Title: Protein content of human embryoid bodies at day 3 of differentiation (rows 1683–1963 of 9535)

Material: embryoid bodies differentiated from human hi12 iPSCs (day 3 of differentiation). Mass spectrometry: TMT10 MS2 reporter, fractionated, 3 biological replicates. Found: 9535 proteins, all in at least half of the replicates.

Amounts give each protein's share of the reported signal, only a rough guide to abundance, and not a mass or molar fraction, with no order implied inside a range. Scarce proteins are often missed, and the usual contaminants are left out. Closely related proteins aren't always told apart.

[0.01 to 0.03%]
Symbol	Protein
ABCC1	Multidrug resistance-associated protein 1
ACAD9	Complex I assembly factor ACAD9, mitochondrial
ACAP2	Arf-GAP with coiled-coil, ANK repeat and PH domain-containing protein 2
ACOT9	Acyl-coenzyme A thioesterase 9, mitochondrial
ACTG1	Actin, cytoplasmic 2
ACTR1A	Alpha-centractin
ADNP2	Activity-dependent neuroprotector homeobox protein 2
AGK	Acylglycerol kinase, mitochondrial
AIMP2	Aminoacyl tRNA synthase complex-interacting multifunctional protein 2
AK3	GTP:AMP phosphotransferase AK3, mitochondrial
AKAP1	A-kinase anchor protein 1, mitochondrial
AKAP8	A-kinase anchor protein 8
ANAPC5	Anaphase-promoting complex subunit 5
ANAPC7	Anaphase-promoting complex subunit 7
ANP32A	Acidic leucine-rich nuclear phosphoprotein 32 family member A
ARAP1	Arf-GAP with Rho-GAP domain, ANK repeat and PH domain-containing protein 1
ARF1/ARF3	ADP-ribosylation factor 1
ARF4	ADP-ribosylation factor 4
ARFIP1	Arfaptin-1
ARHGAP12	Rho GTPase-activating protein 12
ARHGAP35	Rho GTPase-activating protein 35
ARHGDIA	Rho GDP-dissociation inhibitor 1
ARID1B	AT-rich interactive domain-containing protein 1B
ARIH2	E3 ubiquitin-protein ligase ARIH2
ATP2B4	Plasma membrane calcium-transporting ATPase 4
ATP2C1	Calcium-transporting ATPase type 2C member 1
ATP6V1E1	V-type proton ATPase subunit E 1
BAZ1A	Bromodomain adjacent to zinc finger domain protein 1A
BCCIP	BRCA2 and CDKN1A-interacting protein
BRD7	Bromodomain-containing protein 7
BYSL	Bystin
C6orf132	Uncharacterized protein C6orf132
CAPZA1	F-actin-capping protein subunit alpha-1
CBL	E3 ubiquitin-protein ligase CBL
CBX1	Chromobox protein homolog 1
CBX2	Chromobox protein homolog 2
CC2D1A	Coiled-coil and C2 domain-containing protein 1A
CCDC124	Coiled-coil domain-containing protein 124
CCDC88C	Protein Daple
CDH1	Cadherin-1
CERT1	Ceramide transfer protein
CHAF1A	Chromatin assembly factor 1 subunit A
CLINT1	Clathrin interactor 1
CNBP	CCHC-type zinc finger nucleic acid binding protein
CNOT10	CCR4-NOT transcription complex subunit 10
CNOT3	CCR4-NOT transcription complex subunit 3
COA7	Cytochrome c oxidase assembly factor 7
COG1	Conserved oligomeric Golgi complex subunit 1
CPNE1	Copine-1
CRABP2	Cellular retinoic acid-binding protein 2
CSNK2B	Casein kinase II subunit beta
CTDP1	RNA polymerase II subunit A C-terminal domain phosphatase
CTPS2	CTP synthase 2
CWC22	Pre-mRNA-splicing factor CWC22 homolog
CWF19L2	CWF19-like protein 2
CYC1	Cytochrome c1, heme protein, mitochondrial
DBNL	Drebrin-like protein
DCTN2	Dynactin subunit 2
DDX52	Probable ATP-dependent RNA helicase DDX52
DDX55	ATP-dependent RNA helicase DDX55
DHX33	ATP-dependent RNA helicase DHX33
DIAPH3	Protein diaphanous homolog 3
DLST	Dihydrolipoyllysine-residue succinyltransferase component of 2-oxoglutarate dehydrogenase complex, mitochondrial
DNA2	DNA replication ATP-dependent helicase/nuclease DNA2
DNAJB6	DnaJ homolog subfamily B member 6
DNAJC16	DnaJ homolog subfamily C member 16
DTYMK	Thymidylate kinase
DZIP3	E3 ubiquitin-protein ligase DZIP3
EHD1	EH domain-containing protein 1
EIF2B3	Translation initiation factor eIF2B subunit gamma
EIF3J	Eukaryotic translation initiation factor 3 subunit J
EIF4A2	Eukaryotic initiation factor 4A-II
EMD	Emerin
EPB41	Protein 4.1
EPHX1	Epoxide hydrolase 1
EPS15	Epidermal growth factor receptor substrate 15
ERO1A	ERO1-like protein alpha
ERP44	Endoplasmic reticulum resident protein 44
ESD	S-formylglutathione hydrolase
EXOC1	Exocyst complex component 1
EXOC8	Exocyst complex component 8
EXOSC9	Exosome complex component RRP45
EXT2	Exostosin-2
FDPS	Farnesyl pyrophosphate synthase
FHL1	Four and a half LIM domains protein 1
FLT1	Vascular endothelial growth factor receptor 1
GABPA	GA-binding protein alpha chain
GAPVD1	GTPase-activating protein and VPS9 domain-containing protein 1
GCLC	Glutamate--cysteine ligase catalytic subunit
GIGYF1	GRB10-interacting GYF protein 1
GLA	Alpha-galactosidase A
GLMN	Glomulin
GOLGA5	Golgin subfamily A member 5
GPX8	Probable glutathione peroxidase 8
GRPEL1	GrpE protein homolog 1, mitochondrial
GTF3C2	General transcription factor 3C polypeptide 2
HACD3	Very-long-chain (3R)-3-hydroxyacyl-CoA dehydratase 3
HAT1	Histone acetyltransferase type B catalytic subunit
HDAC1	Histone deacetylase 1
HELZ	Probable helicase with zinc finger domain
HERC4	Probable E3 ubiquitin-protein ligase HERC4
HM13	Signal peptide peptidase
HMGA1	High mobility group protein HMG-I/HMG-Y
HMGCL	Hydroxymethylglutaryl-CoA lyase, mitochondrial
HMGN2	Non-histone chromosomal protein HMG-17
HMGN5	High mobility group nucleosome-binding domain-containing protein 5
IGF1R	Insulin-like growth factor 1 receptor
IGF2BP2	Insulin-like growth factor 2 mRNA-binding protein 2
ILK	Scaffold protein ILK
INTS13	Integrator complex subunit 13
INTS6	Integrator complex subunit 6
KIFBP	KIF-binding protein
KIFC1	Kinesin-like protein KIFC1
KRI1	Protein KRI1 homolog
KYAT3	Kynurenine--oxoglutarate transaminase 3
MAP7D3	MAP7 domain-containing protein 3
MARK2	Serine/threonine-protein kinase MARK2
MEPCE	7SK snRNA methylphosphate capping enzyme
MESD	LRP chaperone MESD
METTL13	eEF1A lysine and N-terminal methyltransferase
METTL3	N(6)-adenosine-methyltransferase catalytic subunit METTL3
MFN1	Mitofusin-1
MICAL1	[F-actin]-monooxygenase MICAL1
MIF	Macrophage migration inhibitory factor
MIOS	GATOR2 complex protein MIOS
MOGS	Mannosyl-oligosaccharide glucosidase
MRPL15	Large ribosomal subunit protein uL15m
MRPL3	Large ribosomal subunit protein uL3m
MRPL37	Large ribosomal subunit protein mL37
MRPL45	Large ribosomal subunit protein mL45
MRPS22	Small ribosomal subunit protein mS22
MRPS35	Small ribosomal subunit protein mS35
NAA10	N-alpha-acetyltransferase 10
NAE1	NEDD8-activating enzyme E1 regulatory subunit
NANS	N-acetylneuraminate-9-phosphate synthase
NCAPG2	Condensin-2 complex subunit G2
NCDN	Neurochondrin
NCLN	BOS complex subunit NCLN
NCOR2	Nuclear receptor corepressor 2
NDUFA9	NADH dehydrogenase [ubiquinone] 1 alpha subcomplex subunit 9, mitochondrial
NDUFB10	NADH dehydrogenase [ubiquinone] 1 beta subcomplex subunit 10
NDUFS2	NADH dehydrogenase [ubiquinone] iron-sulfur protein 2, mitochondrial
NDUFS3	NADH dehydrogenase [ubiquinone] iron-sulfur protein 3, mitochondrial
NDUFV2	NADH dehydrogenase [ubiquinone] flavoprotein 2, mitochondrial
NELFE	Negative elongation factor E
NF1	Neurofibromin
NMD3	60S ribosomal export protein NMD3
NOA1	Nitric oxide-associated protein 1
NOC4L	Nucleolar complex protein 4 homolog
NOL8	Nucleolar protein 8
NOM1	Nucleolar MIF4G domain-containing protein 1
NOP9	Nucleolar protein 9
NOTCH3	Neurogenic locus notch homolog protein 3
NSFL1C	NSFL1 cofactor p47
NUDT21	Cleavage and polyadenylation specificity factor subunit 5
NUP35	Nucleoporin NUP35
NUP85	Nuclear pore complex protein Nup85
NUSAP1	Nucleolar and spindle-associated protein 1
NVL	Nuclear valosin-containing protein-like
NXN	Nucleoredoxin
ORC5	Origin recognition complex subunit 5
OXSR1	Serine/threonine-protein kinase OSR1
PARG	Poly(ADP-ribose) glycohydrolase
PBDC1	Protein PBDC1
PC	Pyruvate carboxylase, mitochondrial
PCID2	PCI domain-containing protein 2
PCMT1	Protein-L-isoaspartate(D-aspartate) O-methyltransferase
PCNP	PEST proteolytic signal-containing nuclear protein
PI4K2A	Phosphatidylinositol 4-kinase type 2-alpha
PIK3C3	Phosphatidylinositol 3-kinase catalytic subunit type 3
PLCH1	1-phosphatidylinositol 4,5-bisphosphate phosphodiesterase eta-1
PLIN2	Perilipin-2
PMM2	Phosphomannomutase 2
PNP	Purine nucleoside phosphorylase
PNPLA6	Patatin-like phospholipase domain-containing protein 6
POLD2	DNA polymerase delta subunit 2
POLD3	DNA polymerase delta subunit 3
POLG	DNA polymerase subunit gamma-1
POLR3E	DNA-directed RNA polymerase III subunit RPC5
POLRMT	DNA-directed RNA polymerase, mitochondrial
PPFIA1	Liprin-alpha-1
PPIF	Peptidyl-prolyl cis-trans isomerase F, mitochondrial
PPP1R10	Serine/threonine-protein phosphatase 1 regulatory subunit 10
PPP4R2	Serine/threonine-protein phosphatase 4 regulatory subunit 2
PRDX5	Peroxiredoxin-5, mitochondrial
PRKAR1A	cAMP-dependent protein kinase type I-alpha regulatory subunit
PRKAR2A	cAMP-dependent protein kinase type II-alpha regulatory subunit
PRKCD	Protein kinase C delta type
PRMT3	Protein arginine N-methyltransferase 3
PSMB4	Proteasome subunit beta type-4
PSMB6	Proteasome subunit beta type-6
PSME4	Proteasome activator complex subunit 4
PTCD3	Small ribosomal subunit protein mS39
PTPN11	Tyrosine-protein phosphatase non-receptor type 11
PWP1	Periodic tryptophan protein 1 homolog
RAB10	Ras-related protein Rab-10
RAB11A/RAB11B	Ras-related protein Rab-11A
RAB18	Ras-related protein Rab-18
RAB1B	Ras-related protein Rab-1B
RAB2A	Ras-related protein Rab-2A
RAB5C	Ras-related protein Rab-5C
RANBP3	Ran-binding protein 3
RB1CC1	RB1-inducible coiled-coil protein 1
RBBP5	Retinoblastoma-binding protein 5
RBM12B	RNA-binding protein 12B
RCN2	Reticulocalbin-2
RCOR1	REST corepressor 1
RCOR2	REST corepressor 2
RDH11	Retinol dehydrogenase 11
RECQL5	ATP-dependent DNA helicase Q5
REPS1	RalBP1-associated Eps domain-containing protein 1
RFC4	Replication factor C subunit 4
RPL35	Large ribosomal subunit protein uL29
RPRD2	Regulation of nuclear pre-mRNA domain-containing protein 2
RPS15	Small ribosomal subunit protein uS19
RRAS2	Ras-related protein R-Ras2
RRP1	Ribosomal RNA processing protein 1 homolog A
SARS2	Serine--tRNA ligase, mitochondrial
SCAF8	SR-related and CTD-associated factor 8
SCRN1	Secernin-1
SCYL1	N-terminal kinase-like protein
SDHB	Succinate dehydrogenase [ubiquinone] iron-sulfur subunit, mitochondrial
SEC24C	Protein transport protein Sec24C
SEPTIN10	Septin-10
SETD2	Histone-lysine N-methyltransferase SETD2
SETX	Probable helicase senataxin
SH3BP1	SH3 domain-binding protein 1
SHTN1	Shootin-1
SKIC2	Superkiller complex protein 2
SLC2A3/SLC2A14	Solute carrier family 2, facilitated glucose transporter member 3
SMG6	Telomerase-binding protein EST1A
SNU13	NHP2-like protein 1
SNX27	Sorting nexin-27
SPCS3	Signal peptidase complex subunit 3
SPG7	Mitochondrial inner membrane m-AAA protease component paraplegin
SPTBN2	Spectrin beta chain, non-erythrocytic 2
SPTLC1	Serine palmitoyltransferase 1
SRFBP1	Serum response factor-binding protein 1
SRSF2	Serine/arginine-rich splicing factor 2
STAT5B	Signal transducer and activator of transcription 5B
STAU2	Double-stranded RNA-binding protein Staufen homolog 2
STRN3	Striatin-3
STXBP3	Syntaxin-binding protein 3
SUZ12	Polycomb protein SUZ12
SVIL	Supervillin
TAF6	Transcription initiation factor TFIID subunit 6
TARS2	Threonine--tRNA ligase, mitochondrial
TBCB	Tubulin-folding cofactor B
TBL1XR1	F-box-like/WD repeat-containing protein TBL1XR1
TCF20	Transcription factor 20
TERF1	Telomeric repeat-binding factor 1
TES	Testin
TIAL1	Nucleolysin TIAR
TKFC	Triokinase/FMN cyclase
TMOD3	Tropomodulin-3
TMX3	Protein disulfide-isomerase TMX3
TRIM25	E3 ubiquitin/ISG15 ligase TRIM25
TRIOBP	TRIO and F-actin-binding protein
TRMT5	tRNA (guanine(37)-N(1))-methyltransferase
TSNAX	Translin-associated protein X
TTC1	Tetratricopeptide repeat protein 1
UBAP2	Ubiquitin-associated protein 2
UBE2N/UBE2NL	Ubiquitin-conjugating enzyme E2 N
UHRF1	E3 ubiquitin-protein ligase UHRF1
UPF3B	Regulator of nonsense transcripts 3B
USP28	Ubiquitin carboxyl-terminal hydrolase 28
USP4	Ubiquitin carboxyl-terminal hydrolase 4
UTP25	U3 small nucleolar RNA-associated protein 25 homolog
VASP	Vasodilator-stimulated phosphoprotein
VCPIP1	Deubiquitinating protein VCPIP1
VIRMA	Protein virilizer homolog
VPS45	Vacuolar protein sorting-associated protein 45
WDR46	WD repeat-containing protein 46
WRN	Bifunctional 3'-5' exonuclease/ATP-dependent helicase WRN
WTAP	Pre-mRNA-splicing regulator WTAP
XAB2	Pre-mRNA-splicing factor SYF1
YME1L1	ATP-dependent zinc metalloprotease YME1L1
YY1	Transcriptional repressor protein YY1
ZNF281	Zinc finger protein 281
ZNF622	Cytoplasmic 60S subunit biogenesis factor ZNF622
ZRANB2	Zinc finger Ran-binding domain-containing protein 2